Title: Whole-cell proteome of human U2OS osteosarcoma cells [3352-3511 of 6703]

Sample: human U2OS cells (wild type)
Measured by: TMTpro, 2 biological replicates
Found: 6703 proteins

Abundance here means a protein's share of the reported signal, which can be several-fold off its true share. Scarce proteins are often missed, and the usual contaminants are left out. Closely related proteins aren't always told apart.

Zinc finger protein 148 (ZNF148): 62 ppm; Prothymosin alpha (PTMA): 62 ppm; Heme-binding protein 1 (HEBP1): 62 ppm; Protein FAM118B (FAM118B): 62 ppm; WD repeat-containing protein 26 (WDR26): 62 ppm; ATP-binding cassette sub-family C member 4 (ABCC4): 62 ppm; Volume-regulated anion channel subunit LRRC8E (LRRC8E): 62 ppm; High mobility group protein 20A (HMG20A): 62 ppm; Spatacsin (SPG11): 62 ppm; General transcription factor 3C polypeptide 5 (GTF3C5): 61 ppm; Hydroxymethylglutaryl-CoA lyase, mitochondrial (HMGCL): 61 ppm; Cytoplasmic 60S subunit biogenesis factor ZNF622 (ZNF622): 61 ppm; FERM, ARHGEF and pleckstrin domain-containing protein 1 (FARP1): 61 ppm; Small ribosomal subunit protein mS35 (MRPS35): 61 ppm; Glypican-6 (GPC6): 61 ppm; DBIRD complex subunit ZNF326 (ZNF326): 61 ppm; Active regulator of SIRT1 (RPS19BP1): 61 ppm; 5'-deoxynucleotidase HDDC2 (HDDC2): 61 ppm; Amyloid beta precursor protein binding family B member 2 (APBB2): 61 ppm; RNA N(6)-adenosine-methyltransferase METTL16 (METTL16): 61 ppm.
UBX domain-containing protein 4 (UBXN4): 61 ppm; N-acetyltransferase ESCO2 (ESCO2): 61 ppm; Methylosome subunit pICln (CLNS1A): 61 ppm; Amyloid beta precursor like protein 2 (APLP2): 61 ppm; Kinesin-like protein KIF3B (KIF3B): 61 ppm; Mitochondrial import receptor subunit TOM5 homolog (TOMM5): 61 ppm; Dehydrogenase/reductase SDR family member 11 (DHRS11): 61 ppm; Synaptophysin-like protein 1 (SYPL1): 61 ppm; RAC-beta serine/threonine-protein kinase (AKT2): 61 ppm; Calmodulin-regulated spectrin-associated protein 1 (CAMSAP1): 61 ppm; Unconventional prefoldin RPB5 interactor 1 (URI1): 61 ppm; Protein disulfide-isomerase A5 (PDIA5): 61 ppm; Deoxyhypusine synthase (DHPS): 61 ppm; Ribosome-recycling factor, mitochondrial (MRRF): 61 ppm; Lipase maturation factor 2 (LMF2): 61 ppm; NADH dehydrogenase [ubiquinone] 1 alpha subcomplex assembly factor 2 (NDUFAF2): 61 ppm; Sorting nexin-12 (SNX12): 61 ppm; UDP-N-acetylglucosamine--dolichyl-phosphate N-acetylglucosaminephosphotransferase (DPAGT1): 61 ppm; Protein Mis18-alpha (MIS18A): 61 ppm; Secretory carrier-associated membrane protein 4 (SCAMP4): 61 ppm.
Uncharacterized protein C3orf38 (C3orf38): 61 ppm; Exportin-4 (XPO4): 61 ppm; Hydroxyacyl-coenzyme A dehydrogenase, mitochondrial (HADH): 61 ppm; Protein mono-ADP-ribosyltransferase PARP9 (PARP9): 60 ppm; Phosphorylase b kinase regulatory subunit beta (PHKB): 60 ppm; Small ribosomal subunit protein mS26 (MRPS26): 60 ppm; Prostacyclin synthase (PTGIS): 60 ppm; Elongator complex protein 2 (ELP2): 60 ppm; Ubiquitin-conjugating enzyme E2 variant 3 (UEVLD): 60 ppm; 2-hydroxyacylsphingosine 1-beta-galactosyltransferase (UGT8): 60 ppm; Dolichyl-diphosphooligosaccharide--protein glycosyltransferase subunit TUSC3 (TUSC3): 60 ppm; Semaphorin-3C (SEMA3C): 60 ppm; Ankyrin repeat domain-containing protein 50 (ANKRD50): 60 ppm; Phenylalanine--tRNA ligase, mitochondrial (FARS2): 60 ppm; Protein misato homolog 1 (MSTO1): 60 ppm; Sin3 histone deacetylase corepressor complex component SDS3 (SUDS3): 60 ppm; Uncharacterized protein C14orf119 (C14orf119): 60 ppm; Ras-related protein Rab-8B (RAB8B): 60 ppm; Tumor suppressor candidate 2 (TUSC2): 60 ppm; Acyl carrier protein, mitochondrial (NDUFAB1): 60 ppm.
Casein kinase II subunit beta (CSNK2B): 60 ppm; Acetyl-coenzyme A synthetase, cytoplasmic (ACSS2): 60 ppm; Vacuolar protein sorting-associated protein 26B (VPS26B): 60 ppm; E3 ubiquitin-protein ligase MYCBP2 (MYCBP2): 60 ppm; Cordon-bleu protein-like 1 (COBLL1): 60 ppm; Propionyl-CoA carboxylase beta chain, mitochondrial (PCCB): 60 ppm; Lysine-specific demethylase 2A (KDM2A): 60 ppm; LINE-1 retrotransposable element ORF1 protein (L1RE1): 60 ppm; Ras-related protein R-Ras (RRAS): 60 ppm; MAP kinase-activated protein kinase 3 (MAPKAPK3): 60 ppm; Mediator of RNA polymerase II transcription subunit 16 (MED16): 60 ppm; RecQ-like DNA helicase BLM (BLM): 60 ppm; Low molecular weight phosphotyrosine protein phosphatase (ACP1): 60 ppm; Zinc finger FYVE domain-containing protein 1 (ZFYVE1): 60 ppm; COP9 signalosome complex subunit 7b (COPS7B): 60 ppm; Charged multivesicular body protein 7 (CHMP7): 60 ppm; Ral GTPase-activating protein subunit beta (RALGAPB): 60 ppm; Protein PAT1 homolog 1 (PATL1): 59 ppm; tRNA (guanine(26)-N(2))-dimethyltransferase (TRMT1): 59 ppm; Queuine tRNA-ribosyltransferase catalytic subunit 1 (QTRT1): 59 ppm.
Cytosolic Fe-S cluster assembly factor NUBP1 (NUBP1): 59 ppm; Pseudouridylate synthase TRUB1 (TRUB1): 59 ppm; Hypoxia-inducible factor 1-alpha inhibitor (HIF1AN): 59 ppm; Phospholysine phosphohistidine inorganic pyrophosphate phosphatase (LHPP): 59 ppm; Glutaryl-CoA dehydrogenase, mitochondrial (GCDH): 59 ppm; E3 ubiquitin-protein ligase TRIM56 (TRIM56): 59 ppm; Death-associated protein kinase 3 (DAPK3): 59 ppm; Large ribosomal subunit protein uL10m (MRPL10): 59 ppm; HCLS1-binding protein 3 (HS1BP3): 59 ppm; Nischarin (NISCH): 59 ppm; Ufm1-specific protease 2 (UFSP2): 59 ppm; Histone-binding protein RBBP4 (RBBP4): 59 ppm; CXXC motif containing zinc binding protein (CZIB): 59 ppm; Beta-1,3-glucosyltransferase (B3GLCT): 59 ppm; Dihydroxyacetone phosphate acyltransferase (GNPAT): 59 ppm; Calcium/calmodulin-dependent protein kinase type 1 (CAMK1): 59 ppm; Na(+)/H(+) exchange regulatory cofactor NHE-RF2 (NHERF2): 59 ppm; Ribosomal RNA processing protein 1 homolog A (RRP1): 59 ppm; DNA-directed RNA polymerase III subunit RPC5 (POLR3E): 59 ppm; GTPase NRas (NRAS): 59 ppm.
Mediator of RNA polymerase II transcription subunit 4 (MED4): 59 ppm; Splicing factor 3B subunit 5 (SF3B5): 59 ppm; Polycomb protein SUZ12 (SUZ12): 59 ppm; Zinc finger protein 346 (ZNF346): 59 ppm; Basigin (BSG): 59 ppm; Conserved oligomeric Golgi complex subunit 3 (COG3): 59 ppm; Y-box-binding protein 3 (YBX3): 59 ppm; Serine protease HTRA2, mitochondrial (HTRA2): 59 ppm; Peptidyl-prolyl cis-trans isomerase NIMA-interacting 4 (PIN4): 59 ppm; Abasic site processing protein HMCES (HMCES): 59 ppm; Nucleus accumbens-associated protein 1 (NACC1): 59 ppm; RANBP2-like and GRIP domain-containing protein 5/6 (RGPD5): 59 ppm; Large ribosomal subunit protein uL4m (MRPL4): 59 ppm; 52 kDa repressor of the inhibitor of the protein kinase (THAP12): 58 ppm; Interferon-stimulated 20 kDa exonuclease-like 2 (ISG20L2): 58 ppm; Dipeptidyl peptidase 9 (DPP9): 58 ppm; Fragile X messenger ribonucleoprotein 1 (FMR1): 58 ppm; Deoxynucleotidyltransferase terminal-interacting protein 1 (DNTTIP1): 58 ppm; Nicotinamide/nicotinic acid mononucleotide adenylyltransferase 1 (NMNAT1): 58 ppm; Vesicle transport through interaction with t-SNAREs homolog 1B (VTI1B): 58 ppm.
ADP/ATP translocase 3 (SLC25A6): 58 ppm; Ubiquitin-like protein ATG12 (ATG12): 58 ppm; REST corepressor 1 (RCOR1): 58 ppm; Nucleoporin NDC1 (NDC1): 58 ppm; Isocitrate dehydrogenase [NAD] subunit gamma, mitochondrial (IDH3G): 58 ppm; Solute carrier family 49 member 4 (SLC49A4): 58 ppm; Zinc finger SWIM domain-containing protein 8 (ZSWIM8): 58 ppm; Protein C10 (C12orf57): 58 ppm; TNF receptor-associated factor 6 (TRAF6): 58 ppm; Prefoldin subunit 4 (PFDN4): 58 ppm; Spliceosome-associated protein CWC15 homolog (CWC15): 58 ppm; ATP-dependent RNA helicase DDX55 (DDX55): 58 ppm; Contactin-associated protein 1 (CNTNAP1): 58 ppm; Mitogen-activated protein kinase kinase kinase kinase 2 (MAP4K2): 58 ppm; Mitochondrial import inner membrane translocase subunit Tim8 B (TIMM8B): 58 ppm; Plasma alpha-L-fucosidase (FUCA2): 58 ppm; DNA polymerase subunit gamma-1 (POLG): 58 ppm; Large ribosomal subunit protein eL43 (RPL37A): 58 ppm; Ras-related protein Rab-27A (RAB27A): 58 ppm; Nitric oxide synthase-interacting protein (NOSIP): 58 ppm.
Mitochondrial inner membrane m-AAA protease component paraplegin (SPG7): 58 ppm; Metallothionein-1E (MT1E): 58 ppm; AP-4 complex subunit epsilon-1 (AP4E1): 57 ppm; Bromodomain adjacent to zinc finger domain protein 1A (BAZ1A): 57 ppm; G patch domain-containing protein 8 (GPATCH8): 57 ppm; RNA 3'-terminal phosphate cyclase-like protein (RCL1): 57 ppm; Folliculin (FLCN): 57 ppm; NADH dehydrogenase [ubiquinone] 1 beta subcomplex subunit 3 (NDUFB3): 57 ppm; Histone-lysine N-methyltransferase SETD7 (SETD7): 57 ppm; Chromobox protein homolog 8 (CBX8): 57 ppm; U6 snRNA-associated Sm-like protein LSm1 (LSM1): 57 ppm; Histone-lysine N-methyltransferase 2A (KMT2A): 57 ppm; Nucleoporin NUP35 (NUP35): 57 ppm; Transformer-2 protein homolog beta (TRA2B): 57 ppm; Cdc42 effector protein 4 (CDC42EP4): 57 ppm; Methyl-CpG-binding protein 2 (MECP2): 57 ppm; DnaJ homolog subfamily C member 21 (DNAJC21): 57 ppm; MHC class II regulatory factor RFX1 (RFX1): 57 ppm; Centromere protein C (CENPC): 57 ppm; Fatty acid desaturase 3 (FADS3): 57 ppm.